**Rattus norvegicus Hmgn2, Non-histone chromosomal protein HMG-17**

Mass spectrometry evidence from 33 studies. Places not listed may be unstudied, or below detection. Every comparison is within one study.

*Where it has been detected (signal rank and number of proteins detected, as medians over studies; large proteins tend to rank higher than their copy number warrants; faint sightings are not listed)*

* ependymal cells  no. 140 of 1100 (1 study)
* oligodendrocyte precursor cells  no. 550 of 3400 (1 study)
* INS-1 832/13 cells  no. 620 of 3200 (1 study)
* INS-1 cells  no. 990 of 5000 (1 study)
* atrial cardiomyocytes  no. 930 of 4400 (1 study)
* cardiomyocytes  no. 1000 of 4700 (2 studies, 800 to 1200)
* submandibular gland  no. 1100 of 4700 (1 study)
* cultured neuronal cells  no. 1300 of 6300 (1 study)
* nucleus accumbens  no. 1400 of 5900 (2 studies, 1300 to 1400)
* kidney  no. 1500 of 5300 (2 studies, 1300 to 1700)
* right ventricle  no. 1500 of 5300 (1 study)
* right atrium  no. 1700 of 5700 (1 study)
* liver  no. 1300 of 2600 (4 studies, 610 to 1600)
* left atrium  no. 2000 of 5600 (1 study)
* cerebellum molecular layer  no. 2000 of 5100 (1 study)
* brain  no. 1700 of 3700 (4 studies, 450 to 2300)
* PC12 cells  no. 1300 of 1900 (1 study)
* left ventricle  no. 2200 of 5400 (1 study)
* medial prefrontal cortex  no. 2000 of 4500 (1 study)
* heart  no. 2100 of 4300 (2 studies, 900 to 3300)
* glomerulus  no. 2600 of 6200 (1 study)
* lateral septum  no. 2100 of 3800 (1 study)
* frontal cortex  no. 3000 of 6700 (1 study)
* bone marrow mesenchymal stromal cells  no. 3300 of 7300 (1 study)
* cerebellar white matter  no. 2800 of 4900 (1 study)
* cerebral cortex  no. 2500 of 3900 (1 study)
* neurointermediate lobe of pituitary  no. 3400 of 7000 (1 study)
* hippocampus  no. 3000 of 5600 (3 studies, 980 to 3800)
* kidney tubules  no. 3500 of 5900 (1 study)
* INS-1E cells  no. 5900 of 10000 (1 study)

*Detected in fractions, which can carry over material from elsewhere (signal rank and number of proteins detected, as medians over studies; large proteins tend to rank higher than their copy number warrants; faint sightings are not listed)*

* precision-cut lung slices, culture medium  no. 19 of 220 (1 study)
* INS-1E cells, membranes  no. 1000 of 9300 (1 study)

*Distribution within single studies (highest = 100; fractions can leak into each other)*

* fractions of INS-1E cells: membranes 100, nucleus 12, cytoplasm 10, whole 7

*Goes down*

* Rbm20 knockout vs wild type [ventricular heart tissue of 3-week-old rats]: 3.4x (n=8)
* 6 days of differentiation vs undifferentiated [primary oligodendrocyte precursor cells from neonatal rat cortex, differentiated in culture]: 2.5x (n=2)

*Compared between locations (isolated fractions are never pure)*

* membrane fraction vs total lysate [Rattus norvegicus INS-1E cells]: 12x higher (n=3)
* testis vs liver, both fresh frozen [Rattus norvegicus]: 1.8x higher (n=4)

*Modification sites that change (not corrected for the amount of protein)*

* S29 phosphorylation (P18437): myocardial hypertrophy and fibrosis model vs control [rat cardiac cells in an in vitro model of myocardial hypertrophy and fibrosis]: 1.9x lower (n=3)